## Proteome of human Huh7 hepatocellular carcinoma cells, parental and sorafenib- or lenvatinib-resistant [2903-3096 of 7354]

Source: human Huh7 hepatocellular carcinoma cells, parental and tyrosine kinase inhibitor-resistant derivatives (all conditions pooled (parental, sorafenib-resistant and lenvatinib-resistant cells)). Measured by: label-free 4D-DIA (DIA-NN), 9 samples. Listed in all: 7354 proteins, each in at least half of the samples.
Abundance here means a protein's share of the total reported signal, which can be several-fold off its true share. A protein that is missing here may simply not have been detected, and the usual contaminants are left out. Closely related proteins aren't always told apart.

gene	name	share (ppm)
KNOP1	Lysine-rich nucleolar protein 1	61
MECP2	Methyl-CpG-binding protein 2	61
DIMT1	Dimethyladenosine transferase	60
GNB4	Guanine nucleotide-binding protein subunit beta-4	60
CAAP1	Caspase activity and apoptosis inhibitor 1	60
SETX	Probable helicase senataxin	60
UHRF1	E3 ubiquitin-protein ligase UHRF1	60
IFITM3	Interferon-induced transmembrane protein 3	60
SAP130	Histone deacetylase complex subunit SAP130	60
DBNL	Drebrin-like protein	60
HNF4A	Hepatocyte nuclear factor 4-alpha	60
MTFP1	Mitochondrial fission process protein 1	60
COQ5	2-methoxy-6-polyprenyl-1,4-benzoquinol methylase, mitochondrial	60
SRFBP1	Serum response factor-binding protein 1	60
PSMD5	26S proteasome non-ATPase regulatory subunit 5	60
TXLNG	Gamma-taxilin	60
PELO	Protein pelota homolog	60
SLC12A4	Solute carrier family 12 member 4	60
DIS3	Exosome complex exonuclease RRP44	60
CMSS1	Protein CMSS1	60
NPLOC4	NPL4 homolog, ubiquitin recognition factor	60
INCENP	Inner centromere protein	60
TNPO3	Transportin-3	60
ERGIC3	Endoplasmic reticulum-Golgi intermediate compartment protein 3	60
MPHOSPH8	M-phase phosphoprotein 8	60
SERPINB6	Serpin B6	60
BOLA2	BolA-like protein 2	60
SLC29A2	Equilibrative nucleoside transporter 2	60
FAM118B	Protein FAM118B	60
VPS4B	Vacuolar protein sorting-associated protein 4B	60
DDX51	ATP-dependent RNA helicase DDX51	60
TRIP12	E3 ubiquitin-protein ligase TRIP12	60
CDKN2AIPNL	CDKN2AIP N-terminal-like protein	59
BTF3	Transcription factor BTF3	59
NAT14	Probable N-acetyltransferase 14	59
CRELD1	Protein disulfide isomerase CRELD1	59
ZNF384	Zinc finger protein 384	59
ACAD10	Acyl-CoA dehydrogenase family member 10	59
SLC19A1	Reduced folate transporter	59
SENP3	Sentrin-specific protease 3	59
BAX	Apoptosis regulator BAX	59
MT-ND4	NADH-ubiquinone oxidoreductase chain 4	59
HSPA4L	Heat shock 70 kDa protein 4L	59
TRMT5	tRNA (guanine(37)-N(1))-methyltransferase	59
CPS1	Carbamoyl-phosphate synthase [ammonia], mitochondrial	59
BRD8	Bromodomain-containing protein 8	59
RPL26L1	Ribosomal protein uL24-like	59
UFD1	Ubiquitin recognition factor in ER-associated degradation protein 1	59
COX7A2L	Cytochrome c oxidase subunit 7A2-like, mitochondrial	59
CDK12	Cyclin-dependent kinase 12	59
NUTF2	Nuclear transport factor 2	59
UXS1	UDP-glucuronic acid decarboxylase 1	59
POLR2F	DNA-directed RNA polymerases I, II, and III subunit RPABC2	59
PBRM1	Protein polybromo-1	59
GTF2B	Transcription initiation factor IIB	59
NDUFAF6	NADH dehydrogenase (ubiquinone) complex I, assembly factor 6	59
DDX20	Probable ATP-dependent RNA helicase DDX20	58
RNF126	E3 ubiquitin-protein ligase RNF126	58
MEGF9	Multiple epidermal growth factor-like domains protein 9	58
TMF1	TATA element modulatory factor	58
KEAP1	Kelch-like ECH-associated protein 1	58
ACTR1A	Alpha-centractin	58
MYADM	Myeloid-associated differentiation marker	58
PDZK1	Na(+)/H(+) exchange regulatory cofactor NHE-RF3	58
YTHDF3	YTH domain-containing family protein 3	58
PTCD1	Pentatricopeptide repeat-containing protein 1, mitochondrial	58
CBR1	Carbonyl reductase [NADPH] 1	58
ZW10	Centromere/kinetochore protein zw10 homolog	58
HBS1L	HBS1-like protein	58
AKR7A2	Aflatoxin B1 aldehyde reductase member 2	58
SNRNP48	U11/U12 small nuclear ribonucleoprotein 48 kDa protein	58
DAAM1	Disheveled-associated activator of morphogenesis 1	58
POLR2I	DNA-directed RNA polymerase II subunit RPB9	58
HTATSF1	17S U2 SnRNP complex component HTATSF1	58
CAPZA2	F-actin-capping protein subunit alpha-2	58
FXR2	RNA-binding protein FXR2	58
DCTN1	Dynactin subunit 1	58
LARP7	La-related protein 7	58
C8orf82	UPF0598 protein C8orf82	58
BSDC1	BSD domain-containing protein 1	58
DTNA	Dystrobrevin alpha	58
WDR70	WD repeat-containing protein 70	58
SLC25A15	Mitochondrial ornithine transporter 1	58
ALAS1	5-aminolevulinate synthase, non-specific, mitochondrial	58
TOX4	TOX high mobility group box family member 4	58
NID1	Nidogen-1	58
RUSF1	RUS family member 1	58
GSTZ1	Maleylacetoacetate isomerase	58
TWF1	Twinfilin-1	58
GTPBP10	GTP-binding protein 10	58
ANKHD1	Ankyrin repeat and KH domain-containing protein 1	58
RBBP6	E3 ubiquitin-protein ligase RBBP6	58
DNAJC2	DnaJ homolog subfamily C member 2	58
RCOR3	REST corepressor 3	58
INTS9	Integrator complex subunit 9	58
HSPB8	Heat shock protein beta-8	58
MORF4L1	Mortality factor 4-like protein 1	58
BCL7B	B-cell CLL/lymphoma 7 protein family member B	58
SPG7	Mitochondrial inner membrane m-AAA protease component paraplegin	58
SPG21	Maspardin	57
ECT2	Protein ECT2	57
MPG	DNA-3-methyladenine glycosylase	57
GAK	Cyclin-G-associated kinase	57
ABCE1	ATP-binding cassette sub-family E member 1	57
FYCO1	FYVE and coiled-coil domain-containing protein 1	57
CHD8	Chromodomain-helicase-DNA-binding protein 8	57
RDH14	Retinol dehydrogenase 14	57
DHX38	Pre-mRNA-splicing factor ATP-dependent RNA helicase PRP16	57
PEX11B	Peroxisomal membrane protein 11B	57
TPM2	Beta tropomyosin isoform	57
PLXNA2	Plexin-A2	57
CHDH	Choline dehydrogenase, mitochondrial	57
CARHSP1	Calcium-regulated heat-stable protein 1	57
SS18	Protein SSXT	57
COPS4	COP9 signalosome complex subunit 4	57
SLC39A10	Zinc transporter ZIP10	57
PPWD1	Peptidylprolyl isomerase domain and WD repeat-containing protein 1	57
SLC30A5	Proton-coupled zinc antiporter SLC30A5	57
PCM1	Pericentriolar material 1	57
FNBP4	Formin-binding protein 4	57
SEC24D	Protein transport protein Sec24D	57
RBM7	RNA-binding protein 7	57
VMA12	Vacuolar ATPase assembly protein VMA12	57
DCAF7	DDB1- and CUL4-associated factor 7	57
WDR55	WD repeat-containing protein 55	57
AP1S1	AP-1 complex subunit sigma-1A	57
TRMT11	tRNA (guanine(10)-N(2))-methyltransferase TRMT11	56
PITPNB	Phosphatidylinositol transfer protein beta isoform	56
ARFGAP1	ADP-ribosylation factor GTPase-activating protein 1	56
AMT	Aminomethyltransferase, mitochondrial	56
NEDD8	Ubiquitin-like protein NEDD8	56
YIF1A	Protein YIF1A	56
RBPJ	Recombining binding protein suppressor of hairless	56
EXOSC1	Exosome complex component CSL4	56
ABCB8	Mitochondrial potassium channel ATP-binding subunit	56
TXNL4A	Thioredoxin-like protein 4A	56
FDX1	Adrenodoxin, mitochondrial	56
RRP8	Ribosomal RNA-processing protein 8	56
VTI1B	Vesicle transport through interaction with t-SNAREs homolog 1B	56
PRKAG1	5'-AMP-activated protein kinase subunit gamma-1	56
ERN1	Serine/threonine-protein kinase/endoribonuclease IRE1	56
FKBP7	Peptidyl-prolyl cis-trans isomerase FKBP7	56
YTHDF1	YTH domain-containing family protein 1	56
DPYSL3	Dihydropyrimidinase-related protein 3	56
PDZD11	PDZ domain-containing protein 11	56
ATG9A	Autophagy-related protein 9A	56
METTL17	Ribosome assembly protein METTL17, mitochondrial	56
PNKP	Bifunctional polynucleotide phosphatase/kinase	56
P3H2	Prolyl 3-hydroxylase 2	56
VPS25	Vacuolar protein-sorting-associated protein 25	55
RPRD1A	Regulation of nuclear pre-mRNA domain-containing protein 1A	55
CIAPIN1	Anamorsin	55
ZMYND8	MYND-type zinc finger-containing chromatin reader ZMYND8	55
DDAH1	N(G),N(G)-dimethylarginine dimethylaminohydrolase 1	55
GULP1	PTB domain-containing engulfment adapter protein 1	55
OXSR1	Serine/threonine-protein kinase OSR1	55
SARAF	Store-operated calcium entry-associated regulatory factor	55
ABCD1	ATP-binding cassette sub-family D member 1	55
RRAGA	Ras-related GTP-binding protein A	55
ALDOC	Fructose-bisphosphate aldolase C	55
AIFM2	Ferroptosis suppressor protein 1	55
SPINT1	Kunitz-type protease inhibitor 1	55
RBBP5	Retinoblastoma-binding protein 5	55
PIN1	Peptidyl-prolyl cis-trans isomerase NIMA-interacting 1	55
BTF3L4	Transcription factor BTF3 homolog 4	55
GEMIN6	Gem-associated protein 6	55
COASY	Bifunctional coenzyme A synthase	55
TYK2	Non-receptor tyrosine-protein kinase TYK2	55
ORC3	Origin recognition complex subunit 3	55
RFC1	Replication factor C subunit 1	55
ARMT1	Damage-control phosphatase ARMT1	55
ZNF346	Zinc finger protein 346	55
CLIP1	CAP-Gly domain-containing linker protein 1	55
NAGA	Alpha-N-acetylgalactosaminidase	55
LTBR	Tumor necrosis factor receptor superfamily member 3	54
TMEM65	Transmembrane protein 65	54
USF1	Upstream stimulatory factor 1	54
PPP3CA	Protein phosphatase 3 catalytic subunit alpha	54
OTULINL	Inactive ubiquitin thioesterase OTULINL	54
SYAP1	Synapse-associated protein 1	54
DNPEP	Aspartyl aminopeptidase	54
ELL2	RNA polymerase II elongation factor ELL2	54
MED10	Mediator of RNA polymerase II transcription subunit 10	54
CERS6	Ceramide synthase 6	54
ARID3B	AT-rich interactive domain-containing protein 3B	54
FAM50A	Protein FAM50A	54
DHRS3	Short-chain dehydrogenase/reductase 3	54
HRAS	GTPase HRas	54
WASF2	Actin-binding protein WASF2	54
SCPEP1	Retinoid-inducible serine carboxypeptidase	54
TMEM59	Transmembrane protein 59	54
RDH10	Retinol dehydrogenase 10	54
SRCAP	Helicase SRCAP	54
EXOSC7	Exosome complex component RRP42	54